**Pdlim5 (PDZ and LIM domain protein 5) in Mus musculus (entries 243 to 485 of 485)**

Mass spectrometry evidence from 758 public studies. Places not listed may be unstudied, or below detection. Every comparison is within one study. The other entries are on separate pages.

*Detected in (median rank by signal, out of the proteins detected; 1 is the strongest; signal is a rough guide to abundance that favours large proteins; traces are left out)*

pancreatic islets — rank 1900 of 5900 (5 studies, 1200 to 2100)
intestinal epithelial cells — rank 2100 of 7300 (1 study)
hepatocytes — rank 1600 of 3900 (5 studies, 370 to 1800)
spinal cord — rank 1800 of 5300 (2 studies, 1800 to 1900)
CD8+ T cells — rank 2100 of 6600 (13 studies, middle half 1700 to 2400)
primary myoblasts — rank 1800 of 5000 (2 studies, 1600 to 2100)
cerebral cortex — rank 2100 of 6600 (7 studies, 1100 to 3600)
cortical neurons — rank 2000 of 5500 (5 studies, 1700 to 3300)
hypothalamus — rank 2200 of 6300 (6 studies, 1300 to 3500)
peripheral nerve — rank 1500 of 2900 (1 study)
AML cells — rank 2000 of 5600 (1 study)
RAW264.7 cells (Mus musculus with Streptococcus suis) — rank 1400 of 2800 (1 study)
BMA3.1A7 cells — rank 2000 of 5500 (1 study)
embryonic stem cells — rank 1900 of 5000 (24 studies, middle half 1700 to 2300)
kidney tubules — rank 2200 of 6100 (2 studies, 2100 to 2200)
IMG microglial cells — rank 2500 of 7700 (2 studies, 2000 to 2900)
dorsal root ganglion — rank 2500 of 7900 (3 studies, 1200 to 2700)
liver-recruited macrophages — rank 1900 of 4600 (1 study)
blood progenitor cells — rank 2600 of 8300 (1 study)
embryo head — rank 2400 of 7400 (1 study)
cerebellum — rank 2200 of 5700 (8 studies, middle half 1800 to 2700)
thalamus — rank 2700 of 8800 (1 study)
gastruloids — rank 2100 of 5000 (1 study)
cerebrospinal fluid — rank 1500 of 2500 (2 studies, 1400 to 1600)
olfactory bulb — rank 2100 of 5200 (2 studies, 1400 to 2800)
cortical GFP-negative cells — rank 1900 of 3900 (2 studies, 1500 to 2200)
blood basophils — rank 1800 of 3700 (1 study)
C2C12 myotubes — rank 1900 of 3700 (4 studies, 770 to 2900)
neocortex — rank 2200 of 5100 (1 study)
embryo — rank 2300 of 5400 (2 studies, 1400 to 3200)
bone marrow-derived dendritic cells (Mus musculus with Murine coronavirus) — rank 1600 of 2600 (1 study)
bone marrow pro/pre-B cells — rank 2000 of 4200 (1 study)
corpus callosum — rank 2200 of 5100 (2 studies, 2100 to 2400)
preCFU-E bone marrow progenitors — rank 2100 of 4400 (1 study)
mammary xenograft tumor (Homo sapiens with Mus musculus) — rank 2900 of 8100 (1 study)
dentate gyrus — rank 2200 of 4700 (1 study)
reticulocytes — rank 1600 of 2500 (1 study)
preMegE bone marrow progenitors — rank 2200 of 4200 (1 study)
blood plasma — rank 1700 of 2400 (1 study)
brain — rank 2600 of 5800 (33 studies, middle half 1800 to 2800)
hippocampus — rank 2500 of 5100 (26 studies, middle half 2000 to 2900)
MIN6 cells — rank 2600 of 5600 (2 studies, 1400 to 3800)
splenic red pulp macrophages — rank 2800 of 6400 (1 study)
lymph node T cells — rank 2900 of 7000 (1 study)
prefrontal cortex — rank 2600 of 5600 (4 studies, 2100 to 2800)
Y1 cells — rank 2100 of 3400 (1 study)
Hoxb8-derived neutrophils — rank 2300 of 3900 (1 study)
lineage-negative bone marrow cells — rank 2300 of 4000 (1 study)
cortex — rank 2800 of 5400 (2 studies)
marginal zone B cells — rank 2600 of 4900 (1 study)
splenic marginal zone B cells — rank 2600 of 4900 (1 study)
γδT17 cells — rank 3000 of 6100 (1 study)
cortical neurons (Mus musculus with West Nile virus) — rank 2700 of 4800 (1 study)
retinal progenitor cells — rank 2700 of 4700 (1 study)
Th17 cells — rank 3100 of 6000 (1 study)
nucleus accumbens — rank 2900 of 5400 (1 study)
testis — rank 3400 of 7200 (5 studies, 2400 to 3600)
Th2 cells — rank 3400 of 7200 (2 studies, 3000 to 3800)
striatum — rank 3000 of 5700 (7 studies, 2500 to 3900)
activated splenocytes — rank 2900 of 5000 (1 study)
late 2-cell embryo — rank 2900 of 5200 (2 studies, 2900 to 3000)
frontal cortex — rank 3000 of 5400 (2 studies, 2700 to 3200)
T cells — rank 3300 of 6100 (3 studies, 2100 to 3400)
round spermatids — rank 3100 of 5200 (1 study)
midbrain — rank 3100 of 5100 (1 study)
full-grown oocytes — rank 2900 of 4200 (1 study)
spermatogonia — rank 3900 of 7300 (1 study)
hippocampal graft (Homo sapiens with Mus musculus) — rank 4100 of 7600 (1 study)
late 1-cell embryo — rank 3400 of 5200 (2 studies, 3300 to 3500)
cytotoxic T cells — rank 3800 of 6700 (4 studies, 2800 to 4300)
MII oocytes — rank 3500 of 5200 (2 studies)
primary neurons — rank 4900 of 9200 (1 study)

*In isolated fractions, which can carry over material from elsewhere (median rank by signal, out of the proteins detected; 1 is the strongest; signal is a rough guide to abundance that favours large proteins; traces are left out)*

skeletal muscle, insoluble fraction — rank 45 of 1800 (1 study)
heart, membranes — rank 130 of 4900 (1 study)
skeletal muscle, myofibrillar fraction — rank 77 of 1100 (1 study)
astrocytes, culture medium — rank 160 of 3400 (1 study)
embryonic fibroblasts, membranes — rank 170 of 3700 (1 study)
skeletal muscle, soluble fraction — rank 150 of 3100 (1 study)
heart, decellularized extracellular matrix — rank 150 of 2600 (1 study)
iKras PDAC cells, OOPS organic phase — rank 190 of 2600 (1 study)
primary myoblasts, cytoplasm — rank 260 of 3800 (1 study)
triceps brachii muscle, myofibrillar fraction — rank 98 of 460 (1 study)
bone marrow-derived dendritic cells, phagosomes — rank 220 of 2300 (1 study)
lung, nuclear extract — rank 440 of 7400 (1 study)
RAW264.7 cells, phagosomes — rank 290 of 2800 (1 study)
iKras PDAC cells, RNA-bound proteins (OOPS interface) — rank 260 of 2200 (1 study)
C2C12 cells, cytoplasm — rank 520 of 6900 (1 study)
embryonic fibroblasts, cytoplasm — rank 280 of 2000 (1 study)
gastrocnemius muscle, soluble fraction — rank 420 of 4300 (1 study)
9091 pancreatic cancer cells, culture medium — rank 350 of 2700 (1 study)
heart left ventricle, soluble fraction — rank 440 of 3800 (1 study)
liver, extracellular matrix — rank 390 of 2800 (1 study)
liver, nuclear extract — rank 650 of 6500 (1 study)
kidney, nuclear extract — rank 720 of 7200 (1 study)
bone marrow-derived macrophages, phagosomes — rank 400 of 2100 (1 study)
TKE2 cells, extracellular vesicles — rank 330 of 1200 (1 study)
pancreatic cancer cells, culture medium — rank 520 of 2800 (1 study)
small intestinal epithelial cells, cytosol — rank 700 of 4900 (1 study)
liver, post-nuclear supernatant — rank 620 of 3800 (1 study)
hepatocytes, culture medium — rank 380 of 1400 (1 study)
mesothelial cells, cytosol — rank 720 of 4200 (1 study)
8661 pancreatic cancer cells, culture medium — rank 580 of 2600 (1 study)
hepatic stellate cells, cytosol — rank 710 of 3100 (1 study)
bone marrow, cytoplasm — rank 1100 of 7300 (1 study)
GT1-7 cells, mitochondria — rank 800 of 3400 (1 study)
gonadal white adipocytes, culture medium — rank 1200 of 6900 (1 study)
mesothelial cells, membranes — rank 1100 of 6000 (1 study)
brown adipose tissue, mitochondria — rank 960 of 4300 (1 study)
tail tendon, soluble fraction — rank 740 of 2500 (1 study)
GT1-7 cells, light organelle pellet — rank 1000 of 3500 (1 study)
liver, cytoplasm — rank 1400 of 6600 (1 study)
bone marrow neutrophils, neutrophil extracellular traps — rank 1200 of 4600 (1 study)
epiblast stem cells, chromatin — rank 1200 of 4000 (1 study)
bone marrow, membranes — rank 2100 of 8500 (1 study)
small intestinal epithelial cells, membranes — rank 1800 of 6400 (1 study)

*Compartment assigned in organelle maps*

endoplasmic reticulum (UniProt gives postsynaptic density and presynapse) — cortical neurons
cytoplasm — liver

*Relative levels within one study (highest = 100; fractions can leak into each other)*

podocytes 100, mesangial cells 33, glomerular endothelial cells 29
skeletal muscle 100, heart 63, spleen 36, lung 30, down to liver 20
liver 100, kidney 85, brain 42
lung 100, spleen 98, thymus 88, kidney 42
blastocyst 100, morula 65, 8-cell embryo 51, 4-cell embryo 44, down to late 1-cell embryo 29
skeletal muscle 100, muscle-tendon junction 96, tendon 27
cultured microglia 100, microglia 22, BV-2 cells 21
liver 100, kidney 93, brain 44
skeletal muscle 100, heart 23, small intestine 7, kidney 7, down to brain 2
paw skin 100, sciatic nerve 75, dorsal root ganglion 13, dorsal spinal cord 10

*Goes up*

blastocysts from C57BL/6J female x PWK/PhJ male mice, cultured in vitro from 8-cell embryos vs full-grown oocytes of C57BL/6J female mice; blastocyst vs full-grown oocyte: quantified only in Blastocyst (n=2)
cytoplasmic fraction of bone marrow cells from INR leukemic mice co-cultured with bone marrow endothelial cells; Compound 27 Elovl1 inhibitor (5 days) vs vehicle: 1.5-fold (n=3)
sorted CD45-intermediate B220-intermediate IgM-negative pro- and pre-B cell precursors from bone marrow of mice; leukemia with heterozygous mutant IL7R vs control pro/pre-B cells: 1.9-fold (n=3)
C2C12 mouse myotubes; sorafenib vs DMSO: 1.7-fold (n=3)
corpus callosum of mice; lysolecithin lesion at 14 dpi vs no injection: 2-fold (n=5)
mouse EPP2 pancreatic cancer cells with doxycycline-induced Cas9; Ctu1 knockout vs control, both with 50 nM rapamycin: 1.6-fold (n=5)
neutrophils differentiated from mouse Hoxb8 cells for 4 days vs mouse Hoxb8 cell-derived progenitors, before differentiation; day 4 neutrophils vs day 0 progenitors, control cells: 2.2-fold (n=3)
kidney of adult mice; unilateral ureteral obstruction vs sham operation: 7.4-fold (n=5)
Slc33a1 knockout KPK mouse lung cancer cells; Slc33a1 knockout with empty vector vs Slc33a1 cDNA add-back: 1.6-fold (n=3)
leukemia stem cell-enriched GFP+Kit+ bone marrow cells from mice transplanted with LSK cells transduced with an oncogene; AML1-ETO-driven vs MLL-AF9-driven leukemia: 2.2-fold (n=4)
cultured primary mouse mast cells; IL-4 vs untreated: 1.7-fold (n=4)
cultured primary mouse mast cells; IL-4 and IL-33 vs untreated: 2.3-fold (n=4)
cultured primary mouse mast cells; IgE, IL-4 and IL-33 vs untreated: 2.5-fold (n=4)
mouse MBEC4 brain microvascular endothelial cells; low arginine vs normal arginine medium, both with GCN2iB: 1.6-fold (n=3)
mouse MH22a hepatoma cells; tirapazamine-resistant subline (kept in 5 µM tirapazamine) vs parental line: 1.3-fold (n=3)
SILAC heavy-labelled mouse MIN6 insulinoma cells; lean-mouse adipocyte EVs (SEC) vs vehicle: 1.8-fold (n=4)
SILAC heavy-labelled mouse MIN6 insulinoma cells; lean-mouse adipocyte EVs (ultracentrifugation) vs vehicle: 2.1-fold (n=4)
SILAC heavy-labelled mouse MIN6 insulinoma cells; obese-mouse adipocyte EVs (ultracentrifugation) vs vehicle: 1.7-fold (n=4)
oocyte-like cells (mini-oocytes) induced in culture from mouse embryonic stem cells vs fully grown oocytes collected from ovaries of mice; 4F mini-oocytes (day 21) vs in vivo fully grown oocytes: 5.1-fold (n=3)
oocyte-like cells (mini-oocytes) induced in culture from mouse embryonic stem cells vs fully grown oocytes collected from ovaries of mice; 8F mini-oocytes (day 21) vs in vivo fully grown oocytes: 10-fold (n=3)
mouse NIH/3T3 fibroblasts; cycloheximide vs control: 1.6-fold (n=4)
primary hepatocytes isolated from liver of adult male C57BL/6NTac mice and 2D-cultured vs liver of adult male C57BL/6NTac mice; 24 h 2D culture of primary hepatocytes vs whole liver: 1.8-fold (n=8)
sorted blood reticulocytes of mice; Ube2h conditional knockout (Vav1-Cre) vs wild type: 1.6-fold (n=3)
sorted blood reticulocytes of mice; Maea conditional knockout (Vav1-Cre) vs wild type: 1.5-fold (n=2)
sorted male germ cells from mouse testis; round spermatids vs late diplotene spermatocytes: 13-fold (n=3)
superior mesenteric artery of 14-week-old mice; smooth muscle-specific LRP1 knockout vs wild type: 2-fold (n=4)
testis of 11-month-old male mice; human aromatase overexpression (AROM+) vs wild type: 3-fold (n=3)

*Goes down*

B cells purified from lymph nodes of adult C57BL/6 mice; anti-CD40 + IL-4 (40 h) vs naive: 1.9-fold (n=3)
B cells purified from lymph nodes of adult C57BL/6 mice; anti-IgM + anti-CD40 + IL-4 (40 h) vs naive: 1.5-fold (n=3)
B cells purified from lymph nodes of adult C57BL/6 mice; anti-IgM + IL-4 (40 h) vs naive: 1.7-fold (n=3)
EpCAM+ colonic epithelial cells sorted from distal colon of C57BL/6 mice; wild-type C. rodentium-attached cells (6 dpi) vs uninfected: 1.7-fold (n=3)
EpCAM+ colonic epithelial cells sorted from distal colon of C57BL/6 mice; CRM12 C. rodentium-attached cells (6 dpi) vs uninfected: 1.7-fold (n=3)
mouse embryonic fibroblasts and early iPSC colonies during reprogramming with Yamanaka factors; CYLD-deficient vs wild-type, day 3 of reprogramming: 1.7-fold (n=3)
mouse embryonic fibroblasts and early iPSC colonies during reprogramming with Yamanaka factors; CYLD-deficient vs wild-type, day 4 of reprogramming: 2.2-fold (n=3)
conditioned Opti-MEM medium (secretome) of doxycycline-induced Cas9 mouse embryonic fibroblasts; Dmxl1 and Dmxl2 double knockout vs control sgRNA: 3.6-fold (n=5)
mouse embryonic stem cell-derived gastruloids; 48 h vs 0 h: 1.7-fold (n=3)
ultrapure mitochondria isolated from hearts of 17-week-old mice; Ssbp1 knockout vs control: 2.3-fold (n=5)
Percoll-purified mitochondria from hearts of mice; Lrpprc knockout vs control at 7 weeks of age: 1.8-fold (n=4)
heart tissue of mice; Barth syndrome model vs wild type, both given solvent: 1.9-fold (n=3)
NP-40 soluble fraction of left ventricles of 14-17 week old mice; Rbm20 knockout vs wild type: 1.5-fold (n=4)
RNA-crosslinked protein interface fraction (OOPS) of mouse iKras pancreatic ductal adenocarcinoma cells; Kras G12D induction (doxycycline 24 h) vs uninduced: 1.5-fold (n=6)
mitochondria isolated from liver of adult C3H/HeJ mice; DEN-induced tumor vs saline-treated liver: 3-fold (n=8)
CD11b-positive microglia isolated from cerebrum of mice; APP NL-G-F knock-in vs wild type, 6 months old: 1.6-fold (n=3)
CD11b-positive microglia isolated from cerebrum of mice; APP NL-G-F knock-in vs wild type, 12 months old: 1.9-fold (n=3)
neocortex lysate of CD-1 mice; E15.5 vs E14: 1.8-fold (n=3)
oocytes isolated from mouse ovaries; postnatal day 5 vs day 2: 2-fold (n=6)
sorted male germ cells from mouse testis; early pachytene vs zygotene spermatocytes: 1.9-fold (n=3)
tears of adult male mice; corneal abrasion (18 h) vs basal, in Pax6+/- mutant mice: 1.6-fold (n=5)

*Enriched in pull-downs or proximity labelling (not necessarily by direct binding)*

streptavidin pull-downs of biotinylated proteins from cortex of adult mice with astrocyte-specific AAV expression; astrocyte TurboID pull-down vs tdTomato control pull-down, both PBS-injected: 7.1-fold (n=3)
streptavidin pull-downs of biotinylated proteins from cortex of adult mice with astrocyte-specific AAV expression; astrocyte TurboID pull-down vs tdTomato control pull-down, both LPS-injected: 10-fold (n=3)
affinity pull-downs from cultured mouse cells; wild-type bait pull-down vs control pull-down: 4.5-fold (n=3)
anti-GR ChIP pull-downs from mouse embryonic fibroblasts; anti-GR pull-down vs IgG pull-down, in wild-type cells: 9-fold (n=3)
anti-FLAG pull-downs from Atg7 knockout mouse embryonic fibroblasts; ATG7(2) pull-down vs empty vector pull-down: 3.4-fold (n=3)
TurboID streptavidin pull-downs from mouse embryonic fibroblast cells; TurboID pull-down vs general negative control: 2.1-fold (n=5)
streptavidin pull-downs of biotinylated proteins from mouse im-PSC-C2 pancreatic fibroblasts; BirA*-LPP proximity labelling vs BirA* alone: 2.2-fold (n=3)
streptavidin pull-downs of biotinylated proteins from mouse im-PSC-C2 pancreatic fibroblasts; BirA*-PDLIM5 proximity labelling vs BirA* control: 7.6-fold (n=3)
streptavidin pull-downs of biotinylated proteins from mouse im-PSC-C2 pancreatic fibroblasts; BirA*-palladin proximity labelling vs BirA* control: 32-fold (n=3)
streptavidin pull-downs of biotinylated proteins from mouse im-PSC-C2 pancreatic fibroblasts; BirA*-ponsin proximity labelling vs BirA* alone: 4.9-fold (n=3)
streptavidin pull-downs of biotinylated proteins from mouse im-PSC-C2 pancreatic fibroblasts; BirA*-zyxin proximity labelling vs BirA* control: 3.5-fold (n=3)
anti-GR chromatin pull-downs from liver of mice on a low-fat diet vs anti-IgG chromatin pull-downs from liver of mice on a low-fat diet; GR ChIP vs IgG ChIP, low-fat diet: 5.5-fold (n=3)
anti-GR chromatin pull-downs from liver of mice on a high-fat diet vs anti-IgG chromatin pull-downs from liver of mice on a high-fat diet; GR ChIP vs IgG ChIP, high-fat diet: 5.3-fold (n=3)
GST pull-downs from nuclear extracts of livers of adult male C57BL/6N mice; GST-Zfp697 pull-down vs GST alone: 4.7-fold (n=3)
anti-FLAG pull-downs from cultured mouse primary neurons; FLAG-Egr1-uORF pull-down vs NIF control pull-down, without cLTP: 2.3-fold (n=3)

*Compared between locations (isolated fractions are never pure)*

extracellular vesicles from mouse 4T1 breast cancer cells; MoVes vs small EVs: 1.8-fold higher (n=3)
Mus musculus; brain capillary fraction vs whole brain lysate: 2.6-fold higher (n=4)
Mus musculus; isolated brain endothelial cells vs full brain tissue: 5.7-fold higher (n=4)
Mus musculus; cerebellum vs frontal cortex: 1.5-fold higher (n=8)
Mus musculus; GFP-positive interneurons vs GFP-negative cells, both sham: 2.6-fold lower (n=6)
FACS-sorted cells from mouse embryonic stem cell-derived gastruloids; RFP-positive vs reporter-negative cells: 1.5-fold higher (n=3)
Mus musculus; heart vs skeletal muscle: 1.7-fold lower (n=4)
Mus musculus; kidney vs brain: 2-fold higher (n=2)
Mus musculus; kidney vs brain: 2.1-fold higher (n=2)
Mus musculus; liver vs brain: 2.4-fold higher (n=2)
Mus musculus; liver vs brain: 2.3-fold higher (n=2)
Mus musculus; lung vs kidney: 2.1-fold higher (n=3)
Mus musculus; sorted mast cells vs total peritoneal exudate cells: 1.7-fold lower (n=6)
Mus musculus; pDC vs cDC1: 3.4-fold lower (n=4)
Mus musculus; pDC vs cDC2: 2.1-fold lower (n=4)
Mus musculus; podocytes vs endothelial cells: 2.8-fold higher (n=5)
Mus musculus; outer nuclear layer vs photoreceptor segments, in control mice: 3.2-fold higher (n=6)
soleus muscle of mice, dissected into parts; tendon vs central muscle: 3.7-fold lower (n=4)
soleus muscle of mice, dissected into parts; tendon vs muscle-tendon junction: 3.7-fold lower (n=4)

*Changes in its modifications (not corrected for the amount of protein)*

S111 phosphorylation (Q8CI51): 3T3-L1 adipocytes differentiated in culture from fibroblasts; insulin stimulation vs no insulin, both untreated: 2.1-fold higher (n=4)
S111 phosphorylation (Q8CI51): mouse Ba/F3 pro-B cells expressing JAK2; JAK2 V617F vs wild-type JAK2, both untreated: quantified only in WT untreated (n=4)
S111 phosphorylation (Q8CI51): mouse embryonic stem cells grown in SILAC medium; etoposide (0.5 µM, 4 h) vs untreated: 2-fold lower (n=2)
S111 phosphorylation (Q8CI51): quiescent primary lung fibroblasts from mice, grown to confluence in culture; 32 °C vs 37 °C, both in 350 mOsm/l medium: 1.8-fold lower (n=2)
S111 phosphorylation (Q8CI51): mouse NIH3T3 cell clones stably expressing human Erk1; day 3 vs day 1 after plating, wild-type Erk1: 4.1-fold lower (n=3)
S111 phosphorylation (Q8CI51): mouse NMuMG mammary epithelial cells stably expressing the indicated construct; Fgfr2 lacking exon 18 overexpression vs GFP: 1.6-fold higher (n=4)
S134 phosphorylation (Q8CI51): mouse Ba/F3 pro-B cells expressing JAK2; ruxolitinib and EPO vs EPO alone, wild-type JAK2: 2.4-fold lower (n=4)
S136 phosphorylation (Q8CI51): quiescent primary lung fibroblasts from mice, grown to confluence in culture; 32 °C vs 37 °C, both in 350 mOsm/l medium: 2.2-fold lower (n=2)
S137 phosphorylation (Q8CI51): mouse 3T3-L1 adipocytes differentiated in culture; insulin (100 nM, 10 min) vs no insulin, in control cells: 7.1-fold higher (n=6)
S137 phosphorylation (Q8CI51): mouse 3T3-L1 adipocytes differentiated in culture; insulin (100 nM, 10 min) vs no insulin, in chronic insulin-treated cells: 7.5-fold higher (n=4)
S137 phosphorylation (Q8CI51): mouse 3T3-L1 adipocytes differentiated in culture; insulin (100 nM, 10 min) vs no insulin, in dexamethasone-treated cells: 7.2-fold higher (n=4)
S137 phosphorylation (Q8CI51): mouse 3T3-L1 adipocytes differentiated in culture; insulin (100 nM, 10 min) vs no insulin, in TNF-treated cells: 3.7-fold higher (n=4); this study has 4 more such comparisons
S137 phosphorylation (Q8CI51): mouse Ba/F3 pro-B cells expressing JAK2; JAK2 V617F vs wild-type JAK2, both untreated: 1.8-fold lower (n=4)
S137 phosphorylation (Q8CI51): hippocampus of adult male C57BL/6N mice; pilocarpine-induced status epilepticus vs mock treatment, both 4 h after, diazepam given to both: 1.4-fold higher (n=4)
S137 phosphorylation (Q8CI51): quiescent primary lung fibroblasts from mice, grown to confluence in culture; 32 °C vs 37 °C, both in 350 mOsm/l medium: 2-fold lower (n=2)
S228 phosphorylation (Q8CI51): mouse Ba/F3 pro-B cells expressing JAK2; JAK2 V617F vs wild-type JAK2, both untreated: 17-fold lower (n=4)
S228 phosphorylation (Q8CI51): Erk1-knockout, Erk2-null mouse embryonic stem cells expressing analogue-sensitive Erk2 Q103A and inducible cRAF-ErT2; 1-NM-PP1 vs DMSO pretreatment, both with 4OHT induction: 2.9-fold lower (n=3)
S228 phosphorylation (Q8CI51): quiescent primary lung fibroblasts from mice, grown to confluence in culture; 450 mOsm/l medium vs 350 mOsm/l control, both at 37 °C: 2.1-fold higher (n=2)
S228 phosphorylation (Q8CI51): quiescent primary lung fibroblasts from mice, grown to confluence in culture; 32 °C vs 37 °C, both in 350 mOsm/l medium: 1.9-fold lower (n=2)
S322 phosphorylation (Q8CI51): mouse Ba/F3 pro-B cells expressing JAK2 V617F; Ybx1 shRNA knockdown vs non-targeting shRNA: 1.8-fold higher (n=4)
S332 phosphorylation (Q8CI51): mouse Ba/F3 pro-B cells expressing JAK2; ruxolitinib and EPO vs EPO alone, wild-type JAK2: 1.5-fold higher (n=4)
S332 phosphorylation (Q8CI51): mouse Ba/F3 pro-B cells expressing JAK2 V617F; Ybx1 shRNA knockdown vs non-targeting shRNA: 1.9-fold higher (n=4)
S332 phosphorylation (Q8CI51): liver of mice; long-acting glucagon analogue vs vehicle, chow diet: 1.6-fold lower (n=4)
S332 phosphorylation (Q8CI51): mouse mammary tumour cells with a conditional p38a (Mapk14) allele, SILAC-labelled cultures, phosphopeptide-enriched; p38a deletion (4-hydroxytamoxifen) vs ethanol vehicle: 1.7-fold higher (n=7)
S356 phosphorylation (Q8CI51): mouse Ba/F3 pro-B cells expressing JAK2; ruxolitinib and EPO vs EPO alone, wild-type JAK2: quantified only in WT RUX+EPO (n=4)
S359 phosphorylation (Q8CI51): mouse Ba/F3 pro-B cells expressing JAK2; EPO vs untreated, wild-type JAK2: 5.6-fold higher (n=4)
S359 phosphorylation (Q8CI51): mouse NMuMG mammary epithelial cells stably expressing the indicated construct; Fgfr2 lacking exon 18 fused to Bicc1 vs full-length Fgfr2 fused to Bicc1: 1.9-fold higher (n=3)
S376 phosphorylation (Q8CI51): quiescent primary lung fibroblasts from mice, grown to confluence in culture; 450 mOsm/l medium vs 350 mOsm/l control, both at 37 °C: 1.4-fold higher (n=2)
S387 phosphorylation (Q8CI51): mouse Ba/F3 pro-B cells expressing JAK2; JAK2 V617F vs wild-type JAK2, both untreated: 2.2-fold lower (n=4)
S588 phosphorylation (Q8CI51): quiescent primary lung fibroblasts from mice, grown to confluence in culture; 32 °C vs 37 °C, both in 350 mOsm/l medium: 2-fold lower (n=2)
T110 phosphorylation (Q8CI51): mouse Ba/F3 pro-B cells expressing JAK2; JAK2 V617F vs wild-type JAK2, both untreated: 2.4-fold lower (n=4)
T110 phosphorylation (Q8CI51): mouse Ba/F3 pro-B cells expressing JAK2; EPO vs untreated, wild-type JAK2: quantified only in WT untreated (n=4)
Y461 phosphotyrosine (Q8CI51): mouse NMuMG mammary epithelial cells stably expressing the indicated construct; Fgfr2 lacking exon 18 vs full-length Fgfr2: 2.3-fold higher (n=3)
Y526 phosphotyrosine (Q8CI51): mouse NMuMG mammary epithelial cells stably expressing the indicated construct; Fgfr2 lacking exon 18 vs full-length Fgfr2: 1.9-fold higher (n=3)